## SCO0179, Zinc-containing dehydrogenase in Streptomyces coelicolor

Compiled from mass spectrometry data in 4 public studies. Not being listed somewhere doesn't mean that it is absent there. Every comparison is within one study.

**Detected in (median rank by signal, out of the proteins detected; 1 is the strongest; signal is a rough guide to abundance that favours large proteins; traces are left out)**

• cultured cells — #880 of 1600 (3 studies, 810 to 950)

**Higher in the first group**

• 41 h vs 29 h after inoculation (after vs before phosphate depletion) — mycelium of Streptomyces coelicolor M145 from batch fermentations — 1.7× (n=3)
• 65 h vs 33 h after inoculation (after vs before phosphate depletion) — mycelium of Streptomyces coelicolor M1152 from batch fermentations — 2.7× (n=3)
• strain 2H1I vs wild type — Streptomyces coelicolor colonies grown on SFM agar — 54× (n=3)
• strain 8H1B vs wild type — Streptomyces coelicolor colonies grown on SFM agar — 33× (n=3)
• strain 9H1B vs wild type — Streptomyces coelicolor colonies grown on SFM agar — 38× (n=3)

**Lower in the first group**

• strain 2H1A vs wild type — Streptomyces coelicolor colonies grown on SFM agar — quantified only in Wild type (n=3)